**Small ribosomal subunit protein eS26z (RPS26B) in Arabidopsis thaliana [Q8LPJ7]**

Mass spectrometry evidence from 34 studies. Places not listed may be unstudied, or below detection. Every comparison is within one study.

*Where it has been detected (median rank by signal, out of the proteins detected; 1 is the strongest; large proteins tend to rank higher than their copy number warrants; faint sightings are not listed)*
- root | #360 of 6600 (5 studies, 54 to 2000)
- cell suspension culture | #320 of 4800 (1 study)
- rosette | #250 of 2700 (4 studies, 190 to 630)
- whole plant | #390 of 4300 (3 studies, 360 to 460)
- seedling | #400 of 3900 (10 studies, middle half 380 to 620)
- shoot | #590 of 5200 (4 studies, 140 to 2000)
- cultured cells | #600 of 4700 (2 studies, 350 to 860)
- seedling (Arabidopsis thaliana with Actinacidiphila bryophytorum) | #450 of 2400 (1 study)
- seedling (Arabidopsis thaliana with Actinacidiphila cocklensis) | #490 of 2400 (1 study)
- leaf epidermis (Arabidopsis thaliana with Fusarium graminearum) | #1400 of 3600 (1 study)
- leaf | #1800 of 3200 (3 studies, 540 to 1900)
- leaf epidermis | #2000 of 3700 (1 study)

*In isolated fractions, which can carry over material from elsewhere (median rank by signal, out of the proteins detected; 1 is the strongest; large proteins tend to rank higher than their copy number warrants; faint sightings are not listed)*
- leaf, cell wall | #180 of 2300 (1 study)
- cell suspension culture, soluble fraction | #440 of 6000 (1 study)

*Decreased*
- seedlings of Arabidopsis thaliana Col-0 | 150 mM NaCl for 2 days vs untreated, in Col-0 | 4.6x (n=3)

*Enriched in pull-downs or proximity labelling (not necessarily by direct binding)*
- oligo(dT) RNA interactome capture pull-downs from leaves of mature Arabidopsis thaliana Col-0 plants | UV crosslinked vs non-crosslinked oligo(dT) capture | 11x (n=4)
- immunoprecipitates from mitochondria-enriched fractions of Arabidopsis thaliana seedlings | RPL18 pull-down vs Col-0 control | quantified only in RPL18 IP (n=2)
- streptavidin pull-downs from biotin-treated Arabidopsis thaliana seedlings expressing TurboID fusions | RSB-TurboID pull-down vs YFP-TurboID control | 2x (n=3)